== CELE_E01A2.1, GCS light chain, Caenorhabditis elegans ==

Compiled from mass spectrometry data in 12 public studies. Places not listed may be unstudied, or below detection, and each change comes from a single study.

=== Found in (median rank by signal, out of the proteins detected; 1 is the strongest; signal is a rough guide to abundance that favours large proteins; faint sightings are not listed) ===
• larva: no. 1100 of 3300 (1 study)
• young adult: no. 1400 of 4900 (1 study)
• dauer larva: no. 1200 of 3100 (1 study)
• gonad: no. 1400 of 2700 (1 study)
• whole body: no. 2100 of 5100 (3 studies, 400 to 2300)
• whole animal: no. 2200 of 4100 (2 studies, 1300 to 3100)
• whole organism: no. 2500 of 4500 (2 studies, 2000 to 3000)

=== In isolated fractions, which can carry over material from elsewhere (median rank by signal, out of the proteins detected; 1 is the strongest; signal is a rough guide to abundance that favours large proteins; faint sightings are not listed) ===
• whole-animal lysate, soluble fraction: no. 1100 of 4000 (1 study)

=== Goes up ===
• single whole adult Caenorhabditis elegans worms | adult day 5 vs adult day 1 | 1.5x (n=11)
• single whole aged Caenorhabditis elegans worms | mobility class C vs mobility class A | quantified only in Class C (n=10)
• soluble fraction of lysate from non-synchronized hsp-17 deletion Caenorhabditis elegans heated at 37 °C | added Sip1 vs no added chaperone | 1.8x (n=4)

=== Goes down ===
• single whole adult Caenorhabditis elegans worms | adult day 10 vs adult day 5 | 1.6x (n=10)